## Hyperosmotic (sucrose) stress versus control medium in mock-transfected mouse embryonic fibroblasts (1 to 234 of 1408)

Mouse embryonic fibroblasts transfected with a non-targeting siRNA were exposed for 24 h to medium brought to 450 mosm/L with sucrose, or kept in control medium of about 280 mosm/L. Sucrose does not enter the cells, so it draws water out and triggers the adaptive hyperosmotic response. Part of that response is the accumulation of organic osmolytes such as sorbitol, myo-inositol, taurine and amino acids.

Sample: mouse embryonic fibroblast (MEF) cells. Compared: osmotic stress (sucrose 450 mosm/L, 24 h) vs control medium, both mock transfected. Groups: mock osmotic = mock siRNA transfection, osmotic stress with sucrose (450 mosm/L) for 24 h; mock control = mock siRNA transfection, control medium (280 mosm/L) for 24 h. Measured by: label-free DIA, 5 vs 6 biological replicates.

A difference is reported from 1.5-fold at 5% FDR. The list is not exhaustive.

Of 5131 proteins tested, 727 were higher and 681 lower in “mock osmotic” than in “mock control”.

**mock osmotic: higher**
• Ptgs2 Prostaglandin G/H synthase 2: 40-fold, 5/5 agree
• Akr1b1 Aldo-keto reductase family 1 member B1: 18-fold, 5/5 agree
• Itm2b Integral membrane protein 2B: 16-fold, 5/5 agree
• Laptm4a Lysosomal-associated transmembrane protein 4A: 16-fold, 5/5 agree
• Slc23a2 Solute carrier family 23 member 2: 16-fold, 5/5 agree
• Psap Prosaposin: 14-fold, 5/5 agree
• Tax1bp1 Tax1-binding protein 1 homolog: 13-fold, 5/5 agree
• Gsta2/Gsta1 Glutathione S-transferase A2: 13-fold, 5/5 agree
• Tmem59 Transmembrane protein 59: 12-fold, 5/5 agree
• Hs6st2 Heparan-sulfate 6-O-sulfotransferase 2: 12-fold, 4/4 agree
• Adamts1 A disintegrin and metalloproteinase with thrombospondin motifs 1: 12-fold, 5/5 agree
• Slc38a2 Sodium-coupled neutral amino acid symporter 2: 11-fold, 5/5 agree
• Igfbp7 Insulin-like growth factor-binding protein 7: 11-fold, 5/5 agree
• Grn Progranulin: 10-fold, 5/5 agree
• Mafk Transcription factor MafK: 10-fold, 5/5 agree
• Chka Choline kinase alpha: 9.6-fold, 5/5 agree
• H2-K1 H-2 class I histocompatibility antigen, K-B alpha chain: 9.5-fold, 5/5 agree
• Nfat5 Nuclear factor of activated T-cells 5: 9.5-fold, 5/5 agree
• Rnf128 E3 ubiquitin-protein ligase RNF128: 9.3-fold, 5/5 agree
• Itm2c Integral membrane protein 2C: 8.9-fold, 5/5 agree
• Fv4 Retrovirus-related Env polyprotein from Fv-4 locus: 8.8-fold, 4/4 agree
• Vnn1 Pantetheinase: 8.7-fold, 5/5 agree
• Tmem176b Transmembrane protein 176B: 8.6-fold, 5/5 agree
• Adgrg1 Adhesion G-protein coupled receptor G1: 8.6-fold, 5/5 agree
• Nrp2 Neuropilin-2: 8.4-fold, 5/5 agree
• Ctsl Procathepsin L: 8.3-fold, 5/5 agree
• Flrt2 Leucine-rich repeat transmembrane protein FLRT2: 8.2-fold, 4/4 agree
• Pdp1 [Pyruvate dehydrogenase [acetyl-transferring]]-phosphatase 1, mitochondrial: 8.1-fold, 5/5 agree
• Stom Stomatin: 8-fold, 5/5 agree
• C4b Complement C4-B: 7.9-fold, 5/5 agree
• Plat Tissue-type plasminogen activator: 7.8-fold, 5/5 agree
• Fzd6 Frizzled-6: 7.3-fold, 5/5 agree
• Ccn1 CCN family member 1: 7.2-fold, 5/5 agree
• Antxr2 Anthrax toxin receptor 2: 7.2-fold, 5/5 agree
• Tgoln1 Trans-Golgi network integral membrane protein 1: 7-fold, 5/5 agree
• Maff Transcription factor MafF: 7-fold, 5/5 agree
• Nagpa N-acetylglucosamine-1-phosphodiester alpha-N-acetylglucosaminidase: 6.9-fold, 5/5 agree
• Serinc1 Serine incorporator 1: 6.9-fold, 5/5 agree
• Rsrp1 Arginine/serine-rich protein 1: 6.8-fold, 5/5 agree
• Slc6a9 Sodium- and chloride-dependent glycine transporter 1: 6.7-fold, 5/5 agree
• Serpine1 Plasminogen activator inhibitor 1: 6.6-fold, 5/5 agree
• Atp6ap2 Renin receptor: 6.6-fold, 5/5 agree
• Epha4 Ephrin type-A receptor 4: 6.5-fold, 5/5 agree
• Kgd4 Alpha-ketoglutarate dehydrogenase component 4: 6.5-fold, 4/4 agree
• Numbl Numb-like protein: 6.5-fold, 2/2 agree
• Sqstm1 Sequestosome-1: 6.4-fold, 5/5 agree
• Nbr1 Next to BRCA1 gene 1 protein: 6.2-fold, 5/5 agree
• Ubtd1 Ubiquitin domain-containing protein 1: 6.2-fold, 5/5 agree
• Tapbp Tapasin: 6-fold, 5/5 agree
• Mfsd1 Lysosomal dipeptide transporter MFSD1: 6-fold, 5/5 agree
• Ano8 Anoctamin-8: 5.8-fold, 3/3 agree
• Slc6a6 Sodium- and chloride-dependent taurine transporter: 5.7-fold, 5/5 agree
• Sod3 Extracellular superoxide dismutase [Cu-Zn]: 5.7-fold, 5/5 agree
• Pdpn Podoplanin: 5.5-fold, 5/5 agree
• Epha2 Ephrin type-A receptor 2: 5.4-fold, 5/5 agree
• Aplp2 Amyloid beta precursor like protein 2: 5.4-fold, 5/5 agree
• Thbs1 Thrombospondin-1: 5.2-fold, 5/5 agree
• Plxdc2 Plexin domain-containing protein 2: 5.2-fold, 5/5 agree
• Tnfaip3 Tumor necrosis factor alpha-induced protein 3: 5.1-fold, 5/5 agree
• Sdcbp Syntenin-1: 5.1-fold, 5/5 agree
• Slc2a1 Solute carrier family 2, facilitated glucose transporter member 1: 5.1-fold, 5/5 agree
• Neo1 Neogenin: 5.1-fold, 5/5 agree
• App Amyloid-beta precursor protein: 5-fold, 5/5 agree
• Map1lc3a/Map1lc3b Microtubule-associated protein 1 light chain 3 alpha: 5-fold, 5/5 agree
• Nupr1 Nuclear protein 1: 4.9-fold, 5/5 agree
• Atp6ap1 V-type proton ATPase subunit S1: 4.8-fold, 5/5 agree
• Pnpla6 Patatin-like phospholipase domain-containing protein 6: 4.8-fold, 5/5 agree
• Timp3 Metalloproteinase inhibitor 3: 4.7-fold, 5/5 agree
• Atp1b1 Sodium/potassium-transporting ATPase subunit beta-1: 4.7-fold, 5/5 agree
• Sema4b Semaphorin-4B: 4.6-fold, 5/5 agree
• Rdh13 Retinol dehydrogenase 13: 4.5-fold, 5/5 agree
• Rell1 RELT-like protein 1: 4.4-fold, 4/4 agree
• Fth1 Ferritin heavy chain: 4.3-fold, 5/5 agree
• Abcc5 ATP-binding cassette sub-family C member 5: 4.3-fold, 5/5 agree
• Hmox1 Heme oxygenase 1: 4.3-fold, 5/5 agree
• Tgfbr2 TGF-beta receptor type-2: 4.2-fold, 4/4 agree
• Gabarapl2 Gamma-aminobutyric acid receptor-associated protein-like 2: 4.1-fold, 5/5 agree

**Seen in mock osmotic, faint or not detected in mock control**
• Loxl4 Lysyl oxidase homolog 4: 5/5 replicates
• Ndfip2 NEDD4 family-interacting protein 2: 5/5 replicates
• Flt1 Vascular endothelial growth factor receptor 1: 5/5 replicates
• Slc5a3 Sodium/myo-inositol cotransporter: 5/5 replicates
• Cox10 Protoheme IX farnesyltransferase, mitochondrial: 4/5 replicates
• Olr1 Oxidized low-density lipoprotein receptor 1: 5/5 replicates
• Phospho1 Phosphoethanolamine/phosphocholine phosphatase: 5/5 replicates
• Creg1 Protein CREG1: 4/5 replicates
• Ca5b Carbonic anhydrase 5B, mitochondrial: 5/5 replicates
• Ca12 Carbonic anhydrase 12: 4/5 replicates
• Prss35 Inactive serine protease 35: 5/5 replicates
• Bcl2l11 Bcl-2-like protein 11: 4/5 replicates
• Icmt Protein-S-isoprenylcysteine O-methyltransferase: 4/5 replicates
• Tnfsf9 Tumor necrosis factor ligand superfamily member 9: 4/5 replicates
• Cpe Carboxypeptidase E: 4/5 replicates
• Masp1 Mannan-binding lectin serine protease 1: 5/5 replicates
• Gjb4 Gap junction beta-4 protein: 5/5 replicates
• Napepld N-acyl-phosphatidylethanolamine-hydrolyzing phospholipase D: 5/5 replicates
• Grpel2 GrpE protein homolog 2, mitochondrial: 4/5 replicates
• Fastkd5 FAST kinase domain-containing protein 5, mitochondrial: 4/5 replicates
• Elovl1 Very long chain fatty acid elongase 1: 4/5 replicates
• Atg101 Autophagy-related protein 101: 4/5 replicates
• St3gal6 Type 2 lactosamine alpha-2,3-sialyltransferase: 5/5 replicates
• Fuca2 Plasma alpha-L-fucosidase: 4/5 replicates
• Lrif1 Ligand-dependent nuclear receptor-interacting factor 1: 5/5 replicates
• B3galt4 Beta-1,3-galactosyltransferase 4: 5/5 replicates
• Zscan4f/Zscan4c Zinc finger and SCAN domain containing protein 4F: 5/5 replicates
• Nxt1 NTF2-related export protein 1: 4/5 replicates
• Prcp Lysosomal Pro-X carboxypeptidase: 4/5 replicates
• Deptor DEP domain-containing mTOR-interacting protein: 4/5 replicates
• Elf1 ETS-related transcription factor Elf-1: 4/5 replicates
• Clk4 Dual specificity protein kinase CLK4: 4/5 replicates
• Bcl6 B-cell lymphoma 6 protein homolog: 5/5 replicates
• Cd14 Monocyte differentiation antigen CD14: 4/5 replicates
• Lmtk2 Serine/threonine-protein kinase LMTK2: 5/5 replicates
• Tor2a Torsin-2A: 4/5 replicates
• Mrpl51 Large ribosomal subunit protein mL51: 4/5 replicates
• Rnf19a E3 ubiquitin-protein ligase RNF19A: 5/5 replicates
• Tmem51 Transmembrane protein 51: 5/5 replicates
• Slc26a2 Sulfate transporter: 4/5 replicates
• Rbm38 RNA-binding protein 38: 4/5 replicates
• Plau Urokinase-type plasminogen activator: 5/5 replicates

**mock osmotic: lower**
• Col2a1 Collagen alpha-1(II) chain: 14-fold, 5/5 agree
• Col1a1 Collagen alpha-1(I) chain: 10-fold, 5/5 agree
• Qtrt1 Queuine tRNA-ribosyltransferase catalytic subunit 1: 5.3-fold, 2/2 agree
• Zfp62 Zinc finger protein 62: 5.1-fold, 3/3 agree
• Atg3 Ubiquitin-like-conjugating enzyme ATG3: 5-fold, 4/4 agree
• Gnpnat1 Glucosamine 6-phosphate N-acetyltransferase: 4.9-fold, 4/4 agree
• Exoc6 Exocyst complex component 6: 4.8-fold, 4/4 agree
• Ptpn6 Tyrosine-protein phosphatase non-receptor type 6: 4.7-fold, 2/2 agree
• Irf3 Interferon regulatory factor 3: 4.7-fold, 2/2 agree
• Col6a2 Collagen alpha-2(VI) chain: 4.6-fold, 4/4 agree
• Pafah2 Platelet-activating factor acetylhydrolase 2, cytoplasmic: 4.5-fold, 3/3 agree
• Stau2 Double-stranded RNA-binding protein Staufen homolog 2: 4.5-fold, 3/3 agree
• Haus1 HAUS augmin-like complex subunit 1: 4.5-fold, 3/3 agree
• Nsd2 Histone-lysine N-methyltransferase NSD2: 4.5-fold, 5/5 agree
• Kptn KICSTOR complex protein kaptin: 4.4-fold, 2/2 agree
• Bicc1 Protein bicaudal C homolog 1: 4.4-fold, 3/3 agree
• Mid1ip1 Mid1-interacting protein 1: 4.4-fold, 5/5 agree
• Vps28 Vacuolar protein sorting-associated protein 28 homolog: 4.4-fold, 4/4 agree
• Ppp1r11 E3 ubiquitin-protein ligase PPP1R11: 4.3-fold, 2/2 agree
• Scly Selenocysteine lyase: 4.2-fold, 2/2 agree
• Col3a1 Collagen alpha-1(III) chain: 4.1-fold, 5/5 agree
• Tradd Tumor necrosis factor receptor type 1-associated DEATH domain protein: 4-fold, 5/5 agree
• Ubxn6 UBX domain-containing protein 6: 4-fold, 2/2 agree
• Stat6 Signal transducer and transcription activator 6: 3.9-fold, 2/2 agree
• Crip1 Cysteine-rich protein 1: 3.9-fold, 4/4 agree
• Usp4 Ubiquitin carboxyl-terminal hydrolase 4: 3.9-fold, 2/2 agree
• Fhod1 FH1/FH2 domain-containing protein 1: 3.8-fold, 5/5 agree
• Eef1a2 Elongation factor 1-alpha 2: 3.8-fold, 3/3 agree
• Synpo Synaptopodin: 3.8-fold, 2/2 agree
• Col5a1 Collagen alpha-1(V) chain: 3.8-fold, 5/5 agree
• Ncoa3 Nuclear receptor coactivator 3: 3.8-fold, 2/2 agree
• Gltp Glycolipid transfer protein: 3.7-fold, 4/4 agree
• Ccdc43 Coiled-coil domain-containing protein 43: 3.7-fold, 4/4 agree
• Samd4b Protein Smaug homolog 2: 3.7-fold, 2/2 agree
• Naa20 N-alpha-acetyltransferase 20: 3.6-fold, 4/4 agree
• Gmpr2 GMP reductase 2: 3.6-fold, 5/5 agree
• Tmem263 Transmembrane protein 263: 3.5-fold, 5/5 agree
• Pdpk1 3-phosphoinositide-dependent protein kinase 1: 3.5-fold, 5/5 agree
• Focad Focadhesin: 3.5-fold, 4/4 agree
• Atox1 Copper transport protein ATOX1: 3.5-fold, 4/4 agree
• Nab1 NGFI-A-binding protein 1: 3.5-fold, 4/4 agree
• Dda1 DET1- and DDB1-associated protein 1: 3.5-fold, 3/3 agree
• Bola2 BolA-like protein 2: 3.4-fold, 4/4 agree
• Fhl3 Four and a half LIM domains protein 3: 3.4-fold, 5/5 agree
• Fah Fumarylacetoacetase: 3.4-fold, 4/4 agree
• Casp7 Caspase-7: 3.3-fold, 5/5 agree
• Ldb1 LIM domain-binding protein 1: 3.3-fold, 4/4 agree
• Rnaseh2a Ribonuclease H2 subunit A: 3.3-fold, 3/3 agree
• Pold3 DNA polymerase delta subunit 3: 3.2-fold, 4/4 agree
• Efnb1 Ephrin-B1: 3.2-fold, 5/5 agree
• Ppp6r1 Serine/threonine-protein phosphatase 6 regulatory subunit 1: 3.2-fold, 5/5 agree
• Hgsnat Heparan-alpha-glucosaminide N-acetyltransferase: 3.2-fold, 3/3 agree
• Snta1 Alpha-1-syntrophin: 3.1-fold, 4/4 agree
• Cdk6 Cyclin-dependent kinase 6: 3.1-fold, 5/5 agree
• Kif15 Kinesin-like protein KIF15: 3.1-fold, 5/5 agree
• Nit1 Deaminated glutathione amidase: 3.1-fold, 3/3 agree
• Nagk N-acetyl-D-glucosamine kinase: 3.1-fold, 3/3 agree
• Gmpr GMP reductase 1: 3.1-fold, 5/5 agree
• Col6a1 Collagen alpha-1(VI) chain: 3.1-fold, 5/5 agree
• Pbk Lymphokine-activated killer T-cell-originated protein kinase: 3.1-fold, 3/3 agree
• Pgls 6-phosphogluconolactonase: 3.1-fold, 5/5 agree
• Sh3bgrl Adapter Sh3bgrl: 3-fold, 5/5 agree
• Rabl6 Rab-like protein 6: 3-fold, 3/3 agree
• Hpf1 Histone PARylation factor 1: 3-fold, 5/5 agree
• Arhgap29 Rho GTPase-activating protein 29: 3-fold, 3/3 agree
• Chm Rab proteins geranylgeranyltransferase component A 1: 3-fold, 4/4 agree
• Raf1 RAF proto-oncogene serine/threonine-protein kinase: 3-fold, 4/4 agree
• Ttc3 E3 ubiquitin-protein ligase TTC3: 3-fold, 5/5 agree
• Ipo13 Importin-13: 3-fold, 2/2 agree
• Sh3bp1 SH3 domain-binding protein 1: 3-fold, 5/5 agree
• Zc3h8 Zinc finger CCCH domain-containing protein 8: 3-fold, 4/4 agree
• Cep170b Centrosomal protein of 170 kDa protein B: 2.9-fold, 4/4 agree
• Bnc1 Zinc finger protein basonuclin-1: 2.9-fold, 3/3 agree
• Hmbs Porphobilinogen deaminase: 2.9-fold, 2/2 agree
• Gstm2 Glutathione S-transferase Mu 2: 2.9-fold, 5/5 agree
• Mef2d Myocyte-specific enhancer factor 2D: 2.9-fold, 4/4 agree
• Wdfy3 WD repeat and FYVE domain-containing protein 3: 2.9-fold, 2/2 agree

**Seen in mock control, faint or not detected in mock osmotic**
• Rad51ap1 RAD51-associated protein 1: 6/6 replicates
• Setd7 Histone-lysine N-methyltransferase SETD7: 6/6 replicates
• Mettl9 Protein-L-histidine N-pros-methyltransferase: 5/6 replicates
• Zfyve19 Abscission/NoCut checkpoint regulator: 5/6 replicates
• Dvl3 Segment polarity protein dishevelled homolog DVL-3: 6/6 replicates
• Pdlim2 PDZ and LIM domain protein 2: 5/6 replicates
• Efemp2 EGF-containing fibulin-like extracellular matrix protein 2: 5/6 replicates
• Mtmr3 Phosphatidylinositol-3,5-bisphosphate 3-phosphatase MTMR3: 5/6 replicates
• Plekha6 Pleckstrin homology domain-containing family A member 6: 6/6 replicates
• Ak5 Adenylate kinase isoenzyme 5: 6/6 replicates
• Col16a1 Collagen alpha-1(XVI) chain: 5/6 replicates
• Sos1 Son of sevenless homolog 1: 6/6 replicates
• Rptor Regulatory-associated protein of mTOR: 6/6 replicates
• Cuedc2 CUE domain-containing protein 2: 6/6 replicates
• Ankrd13a Ankyrin repeat domain-containing protein 13A: 6/6 replicates
• Gpsm1 G-protein-signaling modulator 1: 6/6 replicates
• Bag4 BAG family molecular chaperone regulator 4: 6/6 replicates
• Kdm5c Lysine-specific demethylase 5C: 6/6 replicates
• Zfpm1 Zinc finger protein ZFPM1: 6/6 replicates
• Tdrd7 Tudor domain-containing protein 7: 5/6 replicates
• Rab28 Ras-related protein Rab-28: 5/6 replicates
• Gnpda2 Glucosamine-6-phosphate deaminase 2: 5/6 replicates
• Pex19 Peroxisomal biogenesis factor 19: 5/6 replicates
• Pmf1 Polyamine-modulated factor 1: 6/6 replicates
• Tcf12 Transcription factor 12: 5/6 replicates
• Bltp3b Bridge-like lipid transfer protein family member 3B: 6/6 replicates
• Lrrn4 Leucine-rich repeat neuronal protein 4: 5/6 replicates
• Tab2 TGF-beta-activated kinase 1 and MAP3K7-binding protein 2: 6/6 replicates
• Plekhg5 Pleckstrin homology domain-containing family G member 5: 6/6 replicates
• Rchy1 RING finger and CHY zinc finger domain-containing protein 1: 5/6 replicates
• Ttc28 Tetratricopeptide repeat protein 28: 5/6 replicates
• Znf428 Zinc finger protein 428: 5/6 replicates
• Arl2bp ADP-ribosylation factor-like protein 2-binding protein: 5/6 replicates
• Ncoa2 Nuclear receptor coactivator 2: 6/6 replicates
• Tmem131l Transmembrane protein 131-like: 5/6 replicates
• Pja2 E3 ubiquitin-protein ligase Praja-2: 5/6 replicates
• Gcc1 GRIP and coiled-coil domain-containing protein 1: 5/6 replicates
• Dctd Deoxycytidylate deaminase: 6/6 replicates

The rise of aldose reductase (Akr1b1), the osmoprotective transcription factor Nfat5 and the sodium/myo-inositol cotransporter Slc5a3 is the textbook program for accumulating osmolytes under hypertonicity. Prostaglandin synthase Ptgs2 and several lysosomal proteins (prosaposin, progranulin, cathepsin L, Laptm4a) also increase. Fibrillar collagens (types I, II and III) fall several-fold.